**IL37 (Interleukin-37), Homo sapiens**

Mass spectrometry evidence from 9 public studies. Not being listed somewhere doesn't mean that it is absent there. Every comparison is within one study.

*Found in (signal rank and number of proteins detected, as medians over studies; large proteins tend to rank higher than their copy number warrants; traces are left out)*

- stratum corneum | no. 490 of 3500 (1 study)
- sweat | no. 600 of 920 (2 studies, 580 to 620)
- skin | no. 1700 of 3300 (4 studies, 280 to 3300)
- PC-3 cells | no. 5600 of 9000 (1 study)

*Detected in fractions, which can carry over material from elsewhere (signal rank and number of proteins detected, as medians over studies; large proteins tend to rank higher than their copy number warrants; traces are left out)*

- colorectal cancer organoids, culture medium | no. 1000 of 3700 (1 study)

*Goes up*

- abrocitinib 4 weeks vs before treatment, lesional skin — skin tape strips from adults with moderate-to-severe atopic dermatitis, abrocitinib arm — 2.3× (n=11)

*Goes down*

- squamous cell carcinoma vs adenocarcinoma — early-stage non-small cell lung cancer tumours — 1.9× (n=32)